**Glycosyl hydrolase, putative (PP_4053), Pseudomonas putida**

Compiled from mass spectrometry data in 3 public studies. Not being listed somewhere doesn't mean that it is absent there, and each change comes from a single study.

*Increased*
acetate vs glucose as carbon source [Pseudomonas putida KT2440 wild-type strain cultures]: 6.6x (n=3)
48 h vs 8 h in deepwell plates [Pseudomonas putida KT2440 engineered strain 2595]: 1.8x (n=3)

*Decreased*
2 g/L isoprenol vs glucose [Pseudomonas putida KT2440 wild-type cells carrying plasmid pTE518]: 1.8x (n=2)
1 g/L isoprenol vs no isoprenol [Pseudomonas putida KT2440 carrying an empty vector]: quantified only in control (n=4)
acetate-evolved clone vs parental strain, both grown in 100 mM acetate [genome-reduced Pseudomonas putida KT2440 SEM1.4 cells grown on acetate minimal medium]: quantified only in Parental (n=4)